STXBP3, Syntaxin-binding protein 3, Bos taurus

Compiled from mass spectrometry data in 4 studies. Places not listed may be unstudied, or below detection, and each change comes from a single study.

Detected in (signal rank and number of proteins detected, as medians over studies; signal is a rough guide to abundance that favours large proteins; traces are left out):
- arcuate nucleus; no. 890 of 4300 (1 study)
- kidney; no. 1600 of 5200 (1 study)
- rumen epithelium; no. 1900 of 3000 (1 study)
- anterior pituitary; no. 2400 of 3800 (1 study)